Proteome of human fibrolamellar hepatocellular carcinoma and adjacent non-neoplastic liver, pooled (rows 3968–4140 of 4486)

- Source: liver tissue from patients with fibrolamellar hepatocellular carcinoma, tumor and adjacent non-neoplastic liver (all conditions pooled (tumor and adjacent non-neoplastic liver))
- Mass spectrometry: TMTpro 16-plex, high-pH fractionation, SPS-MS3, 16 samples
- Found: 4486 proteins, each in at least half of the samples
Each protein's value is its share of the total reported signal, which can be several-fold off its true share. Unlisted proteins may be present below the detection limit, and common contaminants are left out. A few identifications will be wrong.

gene,protein id,abundance (ppm)
BLOC1S5,Q8TDH9,9.2
EBP,Q15125,9.2
OTULIN,Q96BN8,9.2
IGKV3-15/IGKV3D-15/IGKV3-7/…,P01624,9.2
COG4,Q9H9E3,9.2
SLC38A10,Q9HBR0,9.1
ABRACL,Q9P1F3,9.1
ALG13,Q9NP73,9.1
RMC1,Q96DM3,9.1
DNAJB4,Q9UDY4,9.1
RBP5,P82980,9.1
AAR2,Q9Y312,9.1
EXOSC9,Q06265,9.1
TMEM63A,O94886,9.1
HSPA13,P48723,9
RAF1,P04049,9
ASF1A,Q9Y294,9
PPP4C,P60510,9
COPZ2,Q9P299,8.9
TIMM29,Q9BSF4,8.9
LAMTOR1,Q6IAA8,8.9
MSH6,P52701,8.9
ACMSD,Q8TDX5,8.9
MRPL41,Q8IXM3,8.9
PLPP3,O14495,8.9
JPT2,Q9H910,8.9
ABI3BP,Q7Z7G0,8.9
CIAPIN1,Q6FI81,8.9
RBM26,Q5T8P6,8.9
GNAQ,P50148,8.9
SCRN3,Q0VDG4,8.8
PTGR3,Q8N4Q0,8.8
HSDL1,Q3SXM5,8.8
LIMS2,Q7Z4I7,8.8
PDZD11,Q5EBL8,8.8
MARCO,Q9UEW3,8.8
VSIG4,Q9Y279,8.7
XPO4,Q9C0E2,8.7
GTF2F1,P35269,8.7
PQBP1,O60828,8.7
ATRN/ATRNL1,O75882,8.7
DAGLB,Q8NCG7,8.6
CYP4F2,P78329,8.6
GOLGA1,Q92805,8.6
F7,P08709,8.6
C11orf68,Q9H3H3,8.6
VCPIP1,Q96JH7,8.5
CCS,O14618,8.5
TMEM165,Q9HC07,8.5
TLE2/TLE1,Q04725,8.5
GGACT,Q9BVM4,8.5
BMP2K,Q9NSY1,8.4
PPP1R14A,Q96A00,8.4
PFDN4,Q9NQP4,8.4
RBM12B,Q8IXT5,8.4
UBR5,O95071,8.4
SLC38A2,Q96QD8,8.4
GUCY1A2,P33402,8.3
TIMM21,Q9BVV7,8.3
PHLDB1,Q86UU1,8.3
TBC1D8B,Q0IIM8,8.3
NAGS,Q8N159,8.3
SLMAP,Q14BN4,8.3
MBLAC2,Q68D91,8.3
HYCC1/HYCC2,Q9BYI3,8.3
NUDT8,Q8WV74,8.3
WDR82,Q6UXN9,8.3
ARHGAP4,P98171,8.3
GCKR,Q14397,8.3
PIP4K2B,P78356,8.2
DNAJC17,Q9NVM6,8.2
MYD88,Q99836,8.2
SLC16A2,P36021,8.2
IKBKG,Q9Y6K9,8.2
TDO2,P48775,8.1
EPB41L1,Q9H4G0,8.1
RHOT1,Q8IXI2,8.1
BLOC1S3,Q6QNY0,8.1
SCRN1,Q12765,8.1
EIF2AK4,Q9P2K8,8
THOC1,Q96FV9,8
CAMKK2,Q96RR4,8
LPGAT1,Q92604,8
SCD,O00767,8
UBE2Q1/UBE2Q2,Q7Z7E8,8
RBCK1,Q9BYM8,8
SPTLC1,O15269,7.9
DPH5,Q9H2P9,7.9
MYADM,Q96S97,7.9
LPCAT1,Q8NF37,7.9
ANKRD13A,Q8IZ07,7.9
RBM27,Q9P2N5,7.9
ARSD,P51689,7.9
BRK1,Q8WUW1,7.9
HAT1,O14929,7.8
PPP1R10,Q96QC0,7.8
TRIP10,Q15642,7.8
STARD5,Q9NSY2,7.8
CCDC158,Q5M9N0,7.8
CYBRD1,Q53TN4,7.8
TGOLN2,O43493,7.8
WDR77,Q9BQA1,7.8
TUT4,Q5TAX3,7.8
CLPTM1L,Q96KA5,7.8
NHLRC3,Q5JS37,7.8
NCBP2,P52298,7.8
DCAF11,Q8TEB1,7.7
RAB29,O14966,7.7
VNN1,O95497,7.7
RDH10,Q8IZV5,7.7
TNFAIP8,O95379,7.7
SNW1,Q13573,7.6
RPF2,Q9H7B2,7.6
NUP35,Q8NFH5,7.6
EPS8L3,Q8TE67,7.6
ABCB4,P21439,7.6
SMAP2,Q8WU79,7.6
PRKACB,P22694,7.6
GPD1L,Q8N335,7.6
IQSEC1,Q6DN90,7.6
CTNNBL1,Q8WYA6,7.6
PCNT,O95613,7.6
DMXL1,Q9Y485,7.6
VKORC1,Q9BQB6,7.6
PPP1R3G,B7ZBB8,7.5
ZNF622,Q969S3,7.5
APOBR,Q0VD83,7.5
PMF1,Q6P1K2,7.4
CD46,P15529,7.4
MCM6,Q14566,7.4
RAB24,Q969Q5,7.4
FHOD1,Q9Y613,7.4
UBE4B,O95155,7.4
AMPD3,Q01432,7.4
DNAAF5,Q86Y56,7.3
COPS7A,Q9UBW8,7.3
GPAM,Q9HCL2,7.3
UBR7,Q8N806,7.3
ITGB3,P05106,7.3
WDR18,Q9BV38,7.3
FBXO22,Q8NEZ5,7.3
ARIH2,O95376,7.2
TMEM62,Q0P6H9,7.2
STX8,Q9UNK0,7.2
SPEN,Q96T58,7.1
CASP10,Q92851,7.1
CDIPT,O14735,7.1
MAK16,Q9BXY0,7.1
PITHD1,Q9GZP4,7.1
TUBB4A,P04350,7.1
DNAAF10,Q96MX6,7.1
PLCD1,P51178,7
EDEM2,Q9BV94,7
PYM1,Q9BRP8,7
ADNP,Q9H2P0,7
CCNT1,O60563,7
CNOT7,Q9UIV1,7
PURB,Q96QR8,7
IGHV1-46,P01743,7
NCF1C/NCF1/NCF1B,A8MVU1,7
CDC23,Q9UJX2,7
CTSG,P08311,6.9
RCOR1,Q9UKL0,6.9
SRC,P12931,6.9
POLR1B,Q9H9Y6,6.9
SMARCA1,P28370,6.9
DHX38,Q92620,6.8
MTMR9,Q96QG7,6.8
ICAM1,P05362,6.8
MTFMT,Q96DP5,6.8
RFC3,P40938,6.8
RAB23,Q9ULC3,6.8
AAAS,Q9NRG9,6.7